# Acetylglutamate kinase (argB) in Escherichia coli [P0A6C8]

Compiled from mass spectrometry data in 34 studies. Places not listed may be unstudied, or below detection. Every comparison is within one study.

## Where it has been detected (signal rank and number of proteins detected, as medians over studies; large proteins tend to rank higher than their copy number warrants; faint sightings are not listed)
  cultured cells: #380 of 1600 (28 studies, middle half 280 to 650)
  cultured cells (Escherichia coli with Piromyces finnis): #410 of 1600 (1 study)
  biofilm: #1600 of 2400 (1 study)

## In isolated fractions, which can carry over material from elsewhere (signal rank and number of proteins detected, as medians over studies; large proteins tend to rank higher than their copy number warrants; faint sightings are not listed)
  cultured cells, protein aggregates: #280 of 2400 (1 study)
  cultured cells, soluble fraction: #570 of 2100 (1 study)
  cultured cells, insoluble fraction: #580 of 2100 (1 study)

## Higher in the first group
  valine added vs no addition, editing-deficient IleRS with clpB deletion, in Escherichia coli K-12 cells: 1.5× (n=4)
  norvaline added vs no addition, editing-deficient IleRS with clpB deletion, in Escherichia coli K-12 cells: 1.6× (n=4)
  valine added vs no addition, editing-deficient IleRS, in Escherichia coli K-12 cells: 1.5× (n=4)
  norvaline added vs no addition, editing-deficient IleRS, in Escherichia coli K-12 cells: 1.6× (n=4)
  human serum vs RPMI medium, 2 h, in Escherichia coli clinical strain B36 cells: 10× (n=6)
  human serum vs RPMI medium, 2 h, in Escherichia coli clinical strain MS14384 cells: 2.6× (n=6)
  human serum vs RPMI medium, 2 h, in Escherichia coli clinical strain MS14387 cells: 2.8× (n=6)
  early stationary phase vs exponential phase, in Escherichia coli K-12 DH5α cells grown in M9LB medium: 11× (n=3)
  early stationary phase vs exponential phase, in OOPS interphase (protein-RNA adducts) from UV-cross-linked Escherichia coli K-12 DH5α cells grown in M9LB medium: 1.8× (n=3)
  evolved K4Me2 vs K4e parental strain, during mevalonate production, in engineered formatotrophic Escherichia coli K4 strains carrying the mevalonate pathway plasmid: 1.6× (n=4)
  argR deletion vs wild type, both in glucose, in Escherichia coli BW25113 cells grown in M9 minimal medium: 10× (n=3)
  argR deletion vs wild type, both in glucose plus L-arginine, in Escherichia coli BW25113 cells grown in M9 minimal medium: 3400× (n=3)

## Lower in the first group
  exponential phase vs lag phase, in Escherichia coli K-12 DH5α cells grown in M9LB medium: 1.9× (n=3)
  sdsR deletion vs wild type, in Escherichia coli K-12 MG1655 cells grown in Gutnick minimal medium and nitrogen-starved for 24 h: 1.5× (n=3)
  nitroxoline-resistant mutant M7 vs wild type, in Escherichia coli ATCC 25922 grown to early stationary phase in Mueller-Hinton broth: 2.7× (n=4)
  lon E240K suppressor vs rnpA49 parent, both at 30 C, in Escherichia coli K-12 MG1655 cultures: 1.3× (n=2)
  glucose plus L-arginine vs glucose only, wild type, in Escherichia coli BW25113 cells grown in M9 minimal medium: 320× (n=3)
  glucose plus casamino acids vs glucose only, argR deletion, in Escherichia coli BW25113 cells grown in M9 minimal medium: 2× (n=3)
  glucose plus L-arginine vs glucose only, strain LY177, in Escherichia coli cells grown in M9 minimal medium: 28× (n=3)
  glucose plus casamino acids vs glucose only, strain LY177, in Escherichia coli cells grown in M9 minimal medium: 120× (n=3)

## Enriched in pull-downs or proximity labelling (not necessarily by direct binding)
  Resc4 pull-down vs column without bait, in soluble lysate of Escherichia coli on Ni-NTA columns: 3.5× (n=2)
  DXPS-ABP 1 adduct pull-down vs biotin control, in pull-downs from Escherichia coli MG1655 lysate with immobilized DXPS-ABP 1 adducts: 3.4× (n=3, technical repeats)